# Gallus gallus cAMP-dependent protein kinase type I-alpha regulatory subunit (PRKAR1A) [Q5ZM91]

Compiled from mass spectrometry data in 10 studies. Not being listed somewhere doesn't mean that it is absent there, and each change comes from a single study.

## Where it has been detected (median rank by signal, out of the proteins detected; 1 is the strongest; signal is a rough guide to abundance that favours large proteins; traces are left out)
bursa of Fabricius (Gallus gallus with Reticuloendotheliosis virus)  no. 450 of 5600 (1 study)
chondrogenic micromass culture  no. 490 of 5900 (1 study)
DT40 cells  no. 720 of 5100 (2 studies, 610 to 830)
DF-1 cells  no. 590 of 2800 (1 study)
DF-1 cells (Gallus gallus with Infectious bursal disease virus)  no. 640 of 2900 (1 study)
embryonic fibroblasts  no. 610 of 2300 (1 study)
liver  no. 920 of 3300 (2 studies, 650 to 1200)
skeletal muscle  no. 580 of 1000 (1 study)
midbrain  no. 1400 of 5800 (1 study)
brain  no. 1500 of 6300 (1 study)

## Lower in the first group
day 15 vs day 1 of chondrogenic culture [chondrogenic micromass cultures from chicken embryonic limb bud chondroprogenitor cells]: 1.9x (n=3)
day 6 vs day 1 of chondrogenic culture [chondrogenic micromass cultures from chicken embryonic limb bud chondroprogenitor cells]: 2.3x (n=3)